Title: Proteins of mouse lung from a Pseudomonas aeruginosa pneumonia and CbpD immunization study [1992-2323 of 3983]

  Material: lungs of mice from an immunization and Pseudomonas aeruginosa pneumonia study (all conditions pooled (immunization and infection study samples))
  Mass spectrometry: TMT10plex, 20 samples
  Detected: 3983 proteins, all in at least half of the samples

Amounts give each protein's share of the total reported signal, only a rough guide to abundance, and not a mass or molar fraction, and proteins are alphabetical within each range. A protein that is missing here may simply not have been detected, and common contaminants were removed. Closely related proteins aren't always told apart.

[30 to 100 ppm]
  Abcd3 [P55096]
  Abcf2 [Q99LE6]
  Acod1 [P54987]
  Acot13 [Q9CQR4]
  Acp6 [Q8BP40]
  Acsl4 [Q9QUJ7]
  Acsl5 [Q8JZR0]
  Add2 [Q9QYB8]
  Adgrf5 [G5E8Q8]
  Adi1 [Q99JT9]
  Adipoq [Q60994]
  Ahcyl2 [Q68FL4]
  Ahsp [Q9CY02]
  AI182371 [A2AS37]
  Akt3 [Q9WUA6]
  Aldh1a2 [Q62148]
  Alyref [O08583]
  Ankrd44 [B2RXR6]
  Anxa7 [Q07076]
  Aoc3 [O70423]
  Ap2s1 [P62743]
  Ap3b1 [Q9Z1T1]
  Apbb1ip [Q8R5A3]
  Apobr [Q8VBT6]
  Apod [P51910]
  Aqp1 [Q02013]
  Arfgap2 [Q99K28]
  Arhgap31 [A6X8Z5]
  Arhgef1 [Q61210]
  Arhgef12 [Q8R4H2]
  Arl1 [P61211]
  Arl6ip5 [Q8R5J9]
  Arpc5l [Q9D898]
  Arsa [P50428]
  Arsb [P50429]
  Aspscr1 [Q8VBT9]
  Atp1b1 [P14094]
  Atp2a3 [Q64518]
  Atp5if1 [O35143]
  Atp5pb [Q9CQQ7]
  Atp6v0d1 [P51863]
  Atp6v1f [Q9D1K2]
  Atxn2l [Q7TQH0]
  B2m [P01887]
  B4galt1 [P15535]
  Bag1 [Q60739]
  Bag3 [Q9JLV1]
  Bin2 [D3Z6Q9]
  Bles03 [Q8VD62]
  Braf/Raf1 [P28028]
  Bst1 [Q64277]
  Cadm1 [Q8R5M8]
  Carnmt1 [Q80UY1]
  Casp8 [O89110]
  Cc2d1b [Q8BRN9]
  Cd34 [Q64314]
  Cd47 [Q61735]
  Cdo1 [P60334]
  Cenpv [Q9CXS4]
  Chmp1b1 [Q99LU0]
  Cltb [Q6IRU5]
  Cmbl [Q8R1G2]
  Cnpy4 [Q8BQ47]
  Cops3 [O88543]
  Cops6 [O88545]
  Cops7b [Q8BV13]
  Cox6c [Q9CPQ1]
  Cpped1 [Q8BFS6]
  Cstb [Q62426]
  Cstf2/Cstf2t [Q8BIQ5]
  Ctbs [Q8R242]
  Ctse [P70269]
  Cttnbp2nl [Q99LJ0]
  Cul1 [Q9WTX6]
  Cxcl15 [Q9WVL7]
  Dbn1 [Q9QXS6]
  Dcaf8 [Q8N7N5]
  Dctn5 [Q9QZB9]
  Ddx19a [Q61655]
  Ddx23 [D3Z0M9]
  Dlg1 [Q811D0]
  Dnaja4 [Q9JMC3]
  Dnajb1 [Q9QYJ3]
  Dnm1l [Q8K1M6]
  Dr1 [Q91WV0]
  Dtx3l [Q3UIR3]
  Dynlrb1 [P62627]
  Echdc1 [Q9D9V3]
  Efemp1 [Q8BPB5]
  Eif1/Eif1b [P48024]
  Eif3f [Q9DCH4]
  Eif3i [Q9QZD9]
  Eif3k [Q9DBZ5]
  Enoph1 [Q8BGB7]
  Enpp4 [Q8BTJ4]
  Epn3 [Q91W69]
  F3 [P20352]
  Fadd [Q61160]
  Fbl [P35550]
  Fbln1 [Q08879]
  Fbp1 [Q9QXD6]
  Fcho2 [Q3UQN2]
  Fen1 [P39749]
  Fkbp1a [P26883]
  Fkbp5 [Q64378]
  Fmnl1 [Q9JL26]
  Fmo3 [P97501]
  Fnbp1 [Q80TY0]
  Fyb1 [O35601]
  Galk2 [Q68FH4]
  Gbp3 [Q61107]
  Git1 [Q68FF6]
  Glrx [Q9QUH0]
  Gna11 [P21278]
  Gnai3 [Q9DC51]
  Gnb2 [P62880]
  Golph3 [Q9CRA5]
  Gprc5a [Q8BHL4]
  Gpx4 [O70325]
  Gpx7 [Q99LJ6]
  Gripap1 [Q8VD04]
  Grk2/Grk3 [Q99MK8]
  Grpel1 [Q99LP6]
  Gsdmd [Q9D8T2]
  Gsta1 [P13745]
  Gstm4 [Q8R5I6]
  Gtpbp1 [O08582]
  Gtpbp4 [Q99ME9]
  H2ax [P27661]
  H3-3a/H3-5 [P84244]
  Hbq1b [Q3U0A6]
  Hdgfl2 [Q3UMU9]
  Hnrnph2 [P70333]
  Hnrnpll [Q921F4]
  Homer3 [Q99JP6]
  Hook3 [Q8BUK6]
  Hpgd [Q8VCC1]
  Hsd17b12 [O70503]
  Hsdl2 [Q2TPA8]
  Hspb6 [Q5EBG6]
  Ighv1-76 [A0A0B4J1N0]
  Ighv6-3 [A0A075B5T2]
  Igkv17-127 [A0A075B5J9]
  Igkv4-86 [P01679]
  Igkv6-13 [A0A075B5N7]
  Igkv6-32 [A0A140T8N9]
  Il1rn [P25085]
  Iqgap2 [Q3UQ44]
  Iscu [Q9D7P6]
  Itgb3 [O54890]
  Jchain [P01592]
  Kdm1a [Q6ZQ88]
  Lgals3bp [Q07797]
  Lipa [Q9Z0M5]
  Lnpep [Q8C129]
  Lpl [P11152]
  Lrrc47 [Q505F5]
  Lrrc59 [Q922Q8]
  Lsm14a [Q8K2F8]
  Luc7l2 [Q7TNC4]
  Luzp1 [Q8R4U7]
  Lyn [P25911]
  M6pr [P24668]
  Magi3 [Q9EQJ9]
  Map1lc3b/Map1lc3a [Q9CQV6]
  Map2k3 [O09110]
  Mapk9 [Q9WTU6]
  Mapre2 [Q8R001]
  Mcm4 [P49717]
  Mcm6 [P97311]
  Mdp1 [Q9D967]
  Metap1 [Q8BP48]
  Mettl26 [Q9DCS2]
  Mical1 [Q8VDP3]
  Misp3 [A0A087WQ89]
  Msrb3 [Q8BU85]
  Mtrex [Q9CZU3]
  Muc1 [Q02496]
  Mybbp1a [Q7TPV4]
  Myef2 [Q8C854]
  Myh3 [P13541]
  Myh7 [Q91Z83]
  Myl2 [P51667]
  Myo1f [P70248]
  Napa [Q9DB05]
  Ndufs3 [Q9DCT2]
  Ndufs4 [Q9CXZ1]
  Nedd4l [Q8CFI0]
  Nexn [Q7TPW1]
  Nfkb1 [P25799]
  Nfkb2 [Q9WTK5]
  Nit1 [Q8VDK1]
  Nmi [O35309]
  Nnt [Q61941]
  Npr3 [P70180]
  Nrbp1 [Q99J45]
  Nucks1 [Q80XU3]
  Nudt9 [Q8BVU5]
  Oard1 [Q8R5F3]
  Obp1a [Q9D3H2]
  Ocln [Q61146]
  Ogt [Q8CGY8]
  Olfm4 [Q3UZZ4]
  Otud6b [Q8K2H2]
  Otud7b [B2RUR8]
  Pacsin3 [Q99JB8]
  Pafah1b3 [Q61205]
  Paip1 [Q8VE62]
  Palm [Q9Z0P4]
  Pals1 [Q9JLB2]
  Papss2 [O88428]
  Pawr [Q925B0]
  Pbdc1 [Q9D0B6]
  Pcbp2 [Q61990]
  Pgm2l1 [Q8CAA7]
  Phb2 [O35129]
  Phospho1 [Q8R2H9]
  Pithd1 [Q8BWR2]
  Pla2g7 [Q60963]
  Plcb1 [Q9Z1B3]
  Plrg1 [Q922V4]
  Plxdc2 [Q9DC11]
  Plxnb2 [B2RXS4]
  Pmpcb [Q9CXT8]
  Pnpt1 [Q8K1R3]
  Ppp1r12c [Q3UMT1]
  Ppp1r9b [Q6R891]
  Ppp2ca [P63330]
  Prcp [Q7TMR0]
  Prkcd [P28867]
  Prps2 [Q9CS42]
  Prrc1 [Q3UPH1]
  Psmd9 [Q9CR00]
  Psme3ip1 [Q91WE2]
  Ptbp3 [Q8BHD7]
  Pten [O08586]
  Ptpn12 [P35831]
  Rab23 [P35288]
  Rab3d [P35276]
  Rabep1 [O35551]
  Rabep2 [Q91WG2]
  Rabggta [Q9JHK4]
  Rad21 [Q61550]
  Rap1gap2 [Q5SVL6]
  Rbbp5 [Q8BX09]
  Rbbp7 [Q60973]
  Rbm17 [Q8JZX4]
  Rcc1 [Q8VE37]
  Rcor1 [Q8CFE3]
  Rcsd1 [Q3UZA1]
  Reep5 [Q60870]
  Rel [P15307]
  Renbp [P82343]
  Rhog [P84096]
  Ripor1 [Q68FE6]
  Rnf114 [Q9ET26]
  Rpl27a [P14115]
  Rpl32 [P62911]
  Rps20 [P60867]
  Rps23 [P62267]
  Rps28 [P62858]
  Rragc/Rragd [Q99K70]
  S100a4 [P07091]
  S100g [P97816]
  Saa1 [P05366]
  Sar1a [P36536]
  Sardh [Q99LB7]
  Sart1 [Q9Z315]
  Serpina1d [Q00897]
  Sf3a2 [Q62203]
  Sftpd [P50404]
  Sgta [Q8BJU0]
  Sipa1 [P46062]
  Smpdl3a [P70158]
  Smyd1 [P97443]
  Sncg [Q9Z0F7]
  Sntb1 [Q99L88]
  Snu13 [Q9D0T1]
  Snx3 [O70492]
  Snx9 [Q91VH2]
  Sparcl1 [P70663]
  Specc1l [Q2KN98]
  Sqor [Q9R112]
  Srp68 [Q8BMA6]
  Srpk2 [O54781]
  Ssr4 [Q62186]
  Stam [P70297]
  Stfa3 [P35173]
  Stk10 [O55098]
  Ston1 [Q8CDJ8]
  Stxbp1 [O08599]
  Sult1d1 [Q3UZZ6]
  Sumo1 [P63166]
  Supt16h [Q920B9]
  Supt5h [O55201]
  Syap1 [Q9D5V6]
  Tacc1 [Q6Y685]
  Tatdn3 [Q3U1C6]
  Tbcb [Q9D1E6]
  Tbcd [Q8BYA0]
  Tcof1 [O08784]
  Tecr [Q9CY27]
  Tfg [Q9Z1A1]
  Thnsl2 [Q80W22]
  Tmed10 [Q9D1D4]
  Tmem43 [Q9DBS1]
  Tnxb [A0A5F8MPH8]
  Tom1 [O88746]
  Tom1l2 [Q5SRX1]
  Tpd52 [Q62393]
  Tpd52l2 [Q9CYZ2]
  Tpmt [O55060]
  Trmt112 [Q9DCG9]
  Tubb2b [Q9CWF2]
  Txlna [Q6PAM1]
  Txndc9 [Q9CQ79]
  Ubac1 [Q8VDI7]
  Ube2h [P62257]
  Ubtf [P25976]
  Unc119b [Q8C4B4]
  Usp9x [P70398]
  Vps26b [Q8C0E2]
  Vps36 [Q91XD6]
  Was [P70315]
  Wdr5 [P61965]
  Wdr77 [Q99J09]
  WP_003115146.1
  Xrn2 [Q9DBR1]
  Ybx1 [P62960]
  Yes1 [Q04736]
  Zbtb8os [Q505B7]
  Zc3hav1 [Q3UPF5]